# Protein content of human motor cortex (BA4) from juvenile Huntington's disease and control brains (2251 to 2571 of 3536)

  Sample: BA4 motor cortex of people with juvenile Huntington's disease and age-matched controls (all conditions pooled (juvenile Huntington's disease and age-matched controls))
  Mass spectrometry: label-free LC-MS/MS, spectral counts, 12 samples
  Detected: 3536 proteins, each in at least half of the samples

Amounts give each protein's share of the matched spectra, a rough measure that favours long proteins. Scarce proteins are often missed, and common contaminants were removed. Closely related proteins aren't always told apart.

Rank,Gene,Amount (ppm),Detected in
2251,PRDX4,70,12/12
2252,UBLCP1,70,9/12
2253,CBS,70,10/12
2254,DMD,70,12/12
2255,RPL31,70,12/12
2256,ADK,70,12/12
2257,SMS,70,12/12
2258,PITPNM1,69,11/12
2259,HNMT,69,11/12
2260,CUTA,69,12/12
2261,CACNA2D2,69,12/12
2262,MCRIP1,69,12/12
2263,SEC61B,69,12/12
2264,UBA3,69,12/12
2265,STK38L,69,12/12
2266,WASHC2A,69,12/12
2267,AP3M1,69,12/12
2268,ATG2B,69,12/12
2269,IQGAP1,69,11/12
2270,CBARP,68,10/12
2271,SHISA7,68,12/12
2272,NAP1L5,68,12/12
2273,PPM1B,68,12/12
2274,RDH13,68,12/12
2275,CDC5L,68,10/12
2276,CSNK2A2,68,11/12
2277,TWF1,68,12/12
2278,MYO1D,68,12/12
2279,KIFBP,68,12/12
2280,C1QL3,68,12/12
2281,EMC2,68,12/12
2282,APBA1,68,12/12
2283,LARS2,68,11/12
2284,SERPINI1,67,12/12
2285,CIRBP,67,12/12
2286,GAA,67,12/12
2287,PARS2,67,12/12
2288,SLC25A24,67,12/12
2289,AKAP7,67,12/12
2290,SERPINC1,67,11/12
2291,CACNG8,67,12/12
2292,OBSCN,67,12/12
2293,AGFG1,67,12/12
2294,HSPBP1,67,12/12
2295,CLINT1,67,12/12
2296,SLC9A6,66,12/12
2297,PHAF1,66,11/12
2298,EXOC5,66,11/12
2299,SACS,66,12/12
2300,CRTC1,66,11/12
2301,PRXL2B,66,12/12
2302,PGAM2,66,12/12
2303,TIMM13,66,12/12
2304,INF2,66,12/12
2305,RHOT2,66,12/12
2306,FAIM2,66,12/12
2307,BOLA2,66,12/12
2308,RPL32,65,12/12
2309,BCAP29,65,12/12
2310,TTPAL,65,11/12
2311,FLNC,65,11/12
2312,SMAP2,65,11/12
2313,BCAT1,65,12/12
2314,SRP54,65,12/12
2315,TMED9,65,12/12
2316,KIFAP3,65,10/12
2317,PSMD14,65,12/12
2318,STIM1,65,10/12
2319,LMAN1,64,12/12
2320,TPM3,64,12/12
2321,RPE,64,12/12
2322,KATNAL1,64,12/12
2323,HSBP1,64,12/12
2324,VPS25,64,11/12
2325,PFDN1,63,12/12
2326,SRSF7,63,12/12
2327,MT-ND2,63,12/12
2328,DENND4B,63,11/12
2329,EIF3D,63,12/12
2330,ABCF1,63,12/12
2331,UFL1,63,12/12
2332,NME3,63,12/12
2333,TUBG1/TUBG2,63,12/12
2334,CRELD1,63,11/12
2335,UQCC2,63,11/12
2336,SYAP1,63,11/12
2337,SPP1,63,9/12
2338,OGFR,63,12/12
2339,PLXNB1,63,10/12
2340,TRIM46,63,12/12
2341,PCK2,63,10/12
2342,WIPI2,62,11/12
2343,PARVA,62,12/12
2344,TRA2B,62,12/12
2345,PTBP2,62,12/12
2346,TMEM109,62,11/12
2347,VPS53,62,11/12
2348,CARMIL1,62,12/12
2349,RPS21,62,12/12
2350,PLXNA2,62,11/12
2351,NUDT5,62,11/12
2352,MT-ND1,62,12/12
2353,SCN2B,62,12/12
2354,TMEM245,62,11/12
2355,MANF,62,12/12
2356,STX4,62,11/12
2357,SLC30A1,62,12/12
2358,TBC1D9B,62,11/12
2359,RPS15A,62,12/12
2360,AIDA,61,12/12
2361,ZDHHC5,61,12/12
2362,SOD3,61,12/12
2363,SKIC8,61,12/12
2364,CLIP1,61,11/12
2365,ASNS,61,9/12
2366,EIF5B,61,12/12
2367,JAM3,61,11/12
2368,VPS13D,61,12/12
2369,U2AF2,61,12/12
2370,LZIC,61,11/12
2371,SAR1B,60,12/12
2372,PREB,60,12/12
2373,CBX3,60,12/12
2374,CPNE2,60,12/12
2375,KCNQ2,60,11/12
2376,FXN,60,12/12
2377,RPS24,60,12/12
2378,GPRC5B,60,12/12
2379,DNPH1,60,11/12
2380,SDHA,60,12/12
2381,TMCO1,60,11/12
2382,SRRT,60,12/12
2383,PPOX,60,11/12
2384,CYLD,60,12/12
2385,HSPB6,60,8/12
2386,EPM2AIP1,60,12/12
2387,ARHGAP39,60,11/12
2388,PRMT8,60,11/12
2389,PICK1,60,11/12
2390,PSAP,60,12/12
2391,TMEM256,59,12/12
2392,HSPB8,59,12/12
2393,LAMTOR5,59,12/12
2394,NINJ2,59,12/12
2395,ASMTL,59,12/12
2396,MT-ATP8,59,11/12
2397,CLPTM1,59,12/12
2398,ELMO2,59,12/12
2399,KIF5A,59,12/12
2400,EXOG,58,12/12
2401,MCAM,58,12/12
2402,METTL26,58,11/12
2403,CDK5RAP3,58,12/12
2404,ARHGAP32,58,12/12
2405,COQ6,58,12/12
2406,CSNK1A1,58,12/12
2407,SRCIN1,58,11/12
2408,CACNA1E,58,11/12
2409,RPA1,58,12/12
2410,GOLGA7,58,12/12
2411,GGA3,58,12/12
2412,RBX1,58,12/12
2413,EVL,58,11/12
2414,RAB3B,58,11/12
2415,STXBP6,58,12/12
2416,RBBP4,58,12/12
2417,LRRC20,58,12/12
2418,PITPNM2,58,11/12
2419,FBL,58,12/12
2420,EPHX2,58,10/12
2421,RMND1,58,11/12
2422,THOP1,57,11/12
2423,RBBP9,57,12/12
2424,RP2,57,12/12
2425,CSNK1G3,57,12/12
2426,SDSL,57,12/12
2427,MIEN1,57,12/12
2428,SRRM2,57,12/12
2429,FNBP1,57,12/12
2430,MLYCD,57,12/12
2431,FIBP,57,11/12
2432,H1-2,57,12/12
2433,PYCR3,56,11/12
2434,PTGR3,56,12/12
2435,EIF2S2,56,12/12
2436,IGHG4,56,11/12
2437,SDHAF4,56,12/12
2438,MAN2C1,56,12/12
2439,STRN4,56,11/12
2440,STX16,56,12/12
2441,RTL8C,56,12/12
2442,UBA2,56,11/12
2443,SH2D5,56,12/12
2444,SSR1,56,12/12
2445,MRPS34,56,10/12
2446,EPHB2,56,12/12
2447,MT-CO1,55,11/12
2448,ARFGAP2,55,12/12
2449,SCRN3,55,12/12
2450,RPL11,55,12/12
2451,SLC17A6,55,11/12
2452,MVD,55,11/12
2453,RASGRF1,55,11/12
2454,PRKAG1,54,12/12
2455,S100A11,54,11/12
2456,ASPSCR1,54,11/12
2457,CDH10,54,11/12
2458,HDAC11,54,12/12
2459,RAB4A,54,12/12
2460,RAC3,54,12/12
2461,FAM98A,54,12/12
2462,TECPR1,54,9/12
2463,SRP68,54,12/12
2464,BAG5,54,11/12
2465,ATP6AP2,54,11/12
2466,RBM14,54,12/12
2467,SCYL2,54,12/12
2468,CDK14,54,10/12
2469,COX7C,54,12/12
2470,AARSD1,54,10/12
2471,TBCC,54,12/12
2472,DYNLT1,54,11/12
2473,MAST1,54,12/12
2474,IGSF9B,54,12/12
2475,SEZ6L2,54,11/12
2476,EXOC8,54,12/12
2477,NAA15,54,12/12
2478,RNF7,54,12/12
2479,HMGB2,54,12/12
2480,EWSR1,54,11/12
2481,RETREG3,53,12/12
2482,SMARCC2,53,12/12
2483,CDC42EP1,53,11/12
2484,ATL2,53,12/12
2485,AK2,53,12/12
2486,RTN4RL2,53,12/12
2487,FAM131B,53,12/12
2488,CBL,53,12/12
2489,LIPE,53,10/12
2490,RAB27B,53,12/12
2491,FCSK,53,12/12
2492,SCN8A,53,10/12
2493,WDFY1,53,11/12
2494,DRG1,53,12/12
2495,SSR4,52,12/12
2496,TIMM10,52,12/12
2497,MTX3,52,12/12
2498,PSMD9,52,12/12
2499,SCO1,52,11/12
2500,FAM210A,52,12/12
2501,SPIRE1,52,12/12
2502,FXYD1,52,11/12
2503,DOCK4,52,11/12
2504,SNX18,52,12/12
2505,SRP14,52,12/12
2506,ABR,52,12/12
2507,ARL6,52,12/12
2508,PIK3C3,52,12/12
2509,COA6,52,12/12
2510,CAND2,52,11/12
2511,AASDHPPT,52,10/12
2512,CDIPT,52,11/12
2513,ATP6V1G1,52,12/12
2514,PRODH,52,10/12
2515,PHKB,52,12/12
2516,EIPR1,51,11/12
2517,PPP6C,51,11/12
2518,ADGRB2,51,10/12
2519,SNAPIN,51,12/12
2520,ADAR,51,12/12
2521,MOBP,51,12/12
2522,FAM98B,51,12/12
2523,SART3,51,12/12
2524,PRCP,51,12/12
2525,APOA2,51,10/12
2526,ADIRF,51,11/12
2527,DCN,51,7/12
2528,SCG5,51,12/12
2529,PAK5,50,12/12
2530,CCDC47,50,12/12
2531,CNTNAP5,50,12/12
2532,RPL38,50,12/12
2533,TSC22D1,50,12/12
2534,USP47,50,11/12
2535,ZMPSTE24,50,12/12
2536,LSM6,50,12/12
2537,SEL1L,50,12/12
2538,CNKSR2,50,11/12
2539,ADGRL3,50,12/12
2540,GDE1,50,12/12
2541,IGHG3,50,10/12
2542,NDUFAF7,50,11/12
2543,MKKS,49,12/12
2544,TPBG,49,11/12
2545,HABP4,49,12/12
2546,LRPAP1,49,12/12
2547,CELF2,49,12/12
2548,NRAS,49,12/12
2549,FHIP2A,49,11/12
2550,DENND10P1/DENND10,49,12/12
2551,EIF4EBP2,49,11/12
2552,PDLIM5,49,11/12
2553,SLC25A20,49,9/12
2554,MRPL4,49,11/12
2555,ACADS,49,10/12
2556,ROCK2,49,11/12
2557,STAT3,49,11/12
2558,SEPTIN10,48,12/12
2559,EDC4,48,12/12
2560,TXNDC9,48,11/12
2561,TMED8,48,12/12
2562,ATP5MF,48,12/12
2563,MFSD4A,48,11/12
2564,HDAC2,48,10/12
2565,SORL1,48,11/12
2566,PPP1R12A,48,12/12
2567,ARHGAP5,48,11/12
2568,COL3A1,48,10/12
2569,USP15,48,10/12
2570,SNX12,48,11/12
2571,C12orf57,48,12/12